# Schizosaccharomyces pombe SPAC10F6.17c, Protein phosphatase 2C homolog C10F6.17c

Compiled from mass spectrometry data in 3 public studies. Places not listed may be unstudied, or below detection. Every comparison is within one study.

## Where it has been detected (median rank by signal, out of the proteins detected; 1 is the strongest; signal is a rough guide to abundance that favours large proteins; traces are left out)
  cultured cells | no. 1500 of 3000 (2 studies, 1300 to 1600)

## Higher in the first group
  Schizosaccharomyces pombe whole-cell lysates; phosphate-free medium for 8 h vs before starvation: 1.3x
  Schizosaccharomyces pombe whole-cell lysates; phosphate-free medium for 12 h vs before starvation: 1.5x
  Schizosaccharomyces pombe whole-cell lysates; phosphate-free medium for 24 h vs before starvation: 1.7x